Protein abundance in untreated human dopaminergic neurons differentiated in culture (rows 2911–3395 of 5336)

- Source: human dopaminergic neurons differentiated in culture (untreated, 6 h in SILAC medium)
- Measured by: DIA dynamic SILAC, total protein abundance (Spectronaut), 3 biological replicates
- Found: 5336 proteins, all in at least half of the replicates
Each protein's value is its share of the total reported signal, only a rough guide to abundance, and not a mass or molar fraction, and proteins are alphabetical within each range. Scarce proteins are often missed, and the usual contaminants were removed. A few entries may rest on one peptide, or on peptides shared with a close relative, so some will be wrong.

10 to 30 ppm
A0A994J457 (DUF3504 domain-containing protein); AAAS; AAMDC; AAMP; AASS; ABL2; ABRAXAS2; ACAD8; ACOT8; ACSL1; ACSL4; ACTR3B; ADAP1; ADD3; ADGRL2; AGL; AGO3; AGPAT5; AHDC1; AK4; ALAD; ALDH16A1; ALG11; ALG13; ALG5; ANKRD28; AP3B1; APIP.
APPL2; AQR; ARF6; ARFIP1; ARFIP2; ARG2; ARHGEF11; ARMC10; ARPIN; ARSA; ASNS; ASPSCR1; ATG7; ATPAF2; ATRAID; ATRN; ATXN3; AVL9; BAG4; BAIAP2; BNIP1; BOD1; BUD31; C19orf12; C2CD4C; C2orf49; CA14; CACNB1.
CALD1; CAMK1D; CAMK2A; CAMSAP3; CAPN7; CASKIN1; CAT; CBARP; CBL; CBS; CCDC22; CCDC47; CCDC50; CCDC51; CCDC92; CD46; CD99L2; CDC16; CDS2; CENPB; CEP97; CERS1; CHGB; CHP1; CIAO2A; CIAO2B; CLPTM1; CLPX.
CLVS1; CMIP; CNOT10; CNOT9; CNTNAP5; COMMD3-BMI1; COMMD5; COMMD9; COX19; COX20; CPLX2; CPOX; CPSF4; CREBBP; CRNKL1; CRYBA1; CSNK1A1; CSNK1G1; CSRP2; CTH; CTSL; CTTNBP2; CUTC; CXXC5; CYGB; DAB2IP; DCHS1; DCK.
DDA1; DDRGK1; DFFA; DHRS7B; DHX36; DNAAF10; DNAJB2; DNAJC12; DNAJC3; DNASE2; DNTTIP2; DOCK4; DPCD; DPF2; DRG1; DST; DUT; DVL3; EEFSEC; EFNB1; EGLN1; EHBP1; EHMT1; EHMT2; EIF1AD; EIF2AK2; EIF2B2; EIF2B4.
EIF4EBP2; EIF4ENIF1; ELAPOR2; EPB41L2; ESYT2; EVI5L; EXOSC3; EXOSC5; EXOSC8; EXOSC9; FAHD2A; FAM117B; FAM168A; FARS2; FBLN1; FERMT2; FHIP2A; FHL3; FKBP7; FLII; FNBP1; FOXK2; FRG1; FXYD6; GABPA; GALNS; GALT; GAMT.
GAN; GATAD2B; GCA; GEMIN5; GFOD2; GGT7; GIGYF2; GIT2; GLCCI1; GMDS; GNG3; GNG4; GNG7; GNL3; GOLGA2; GOLT1B; GOSR1; GRK5; GSTZ1; GTPBP1; GYG1; GYS1; HCCS; HDHD3; HLCS; HMGN2; HMGN4; HSD17B8.
HSDL2; HTATSF1; HTT; IDE; IDS; IFT25; IGF2R; ILVBL; IMPDH1; ING4; INPP1; INTS2; IPO4; ISCA2; ISOC2; ITPK1; JMJD6; JMJD7; JUP; KAZN; KDM3B; KIF1B; KIF3A; KIF5A; KRT18; KRT8; LAP3; LBH.
LIG3; LIMA1; LIN28A; LINGO1; LMCD1; LRRFIP1; LRRFIP2; LRSAM1; LYRM2; MAB21L1; MAD1L1; MAEA; MAGED4; MAIP1; MAP7D1; MARK1; MAVS; MBD3; MCCC1; MCFD2; MCM4; MEAF6; MECR; MED20; MED29; MEIS2; METTL3; METTL9.
MOCS2; MOCS3; MON2; MRAS; MRGBP; MRI1; MRPL1; MRPL22; MRPL28; MRPL3; MRPL37; MRPL39; MRPL4; MRPL49; MRPL9; MRPS16; MRPS34; MSANTD2; MSRA; MT-CO1; MT-ND1; MTURN; MVB12B; MYO1C; MYO5C; NACAD; NACC1; NAGLU.
NAV1; NDUFAF4; NDUFB5; NECAB2; NELFB; NEU1; NHP2; NKIRAS1; NOSIP; NT5C; NTRK2; NUDT14; NUDT16; NUDT9; NUMBL; NUP160; NUP214; NXT1; OARD1; OGFR; OS9; OSBPL11; OSTC; PALS2; PAPOLA; PAPSS1; PCDH7; PCYT1A.
PDCD2L; PDE4DIP; PDE6B; PDPR; PDS5B; PEX1; PHACTR4; PHAX; PHF10; PHF14; PHF20L1; PHF23; PIGK; PIGS; PIGT; PIGU; PIH1D1; PIP5K1C; PITRM1; PKIA; PLEKHA5; PLXNA3; PNISR; PODXL2; POLR2G; POU3F3; PPAT; PPP1R11.
PPP1R12A; PPP1R21; PPP6R2; PPP6R3; PRKX; PRPF3; PRPH; PRRT1; PSD2; PSMD10; PTEN; PTPRG; PTS; QPRT; RABEP2; RABEPK; RABGGTB; RABL2A/RABL2B; RALGAPB; RAP1A; RAP1GAP; RAP2B; RAPH1; RBBP6; RBM15B; RBM27; RBM33; RBM4B.
RBM5; RBM6; RELA; RFK; RIMOC1; RMND1; RNF40; ROBO2; ROGDI; RPRD2; RPS6KA5; RPS6KB1; RRBP1; RRP9; RSL1D1; RUSF1; RWDD1; S100A11; SCD5; SCYL1; SCYL2; SEC63; SEMA4C; SGPL1; SH3BGRL2; SHANK2; SHPK; SIAE.
SIRT3; SKIC3; SLC12A2; SLC1A2; SLC30A7; SLC39A6; SLC7A6; SLC9A6; SLK; SMARCC1; SMNDC1; SNX15; SNX17; SORBS2; SORT1; SPNS1; SRCIN1; SREK1; SRXN1; STARD10; STAU2; STK4; STMN4; STRN; STX5; STX8; STXBP5; SULF1.
SUMO2; SUPT4H1; SYNE2; SYNJ2BP; SYT6; SZRD1; TANC2; TAOK1; TBC1D10B; TBC1D23; TENM2; TERF2; THEM6; THOC7; THUMPD3; TLE5; TMCO1; TMEM181; TMEM192; TMEM68; TMEM9; TMTC4; TMUB1; TMX3; TOR1AIP2; TP53I11; TPRKB; TRAPPC13.
TRAPPC6B; TRAPPC9; TRIM24; TRIM33; TSC2; TSHZ3; TTC19; UBE2G1; UBE2G2; UBE3C; UBR7; UFSP2; UNK; UQCC3; UQCR10; USF1; USP46; VCPIP1; VMP1; VPS51; WASF3; WASHC2A/WASHC2C; WASHC4; WASHC5; WDR13; WDR26; WDR41; WDR43.
XKR7; YIPF5; YY1; ZC3H14; ZC3H18; ZC3HC1; ZMIZ1; ZNF579; ZPR1.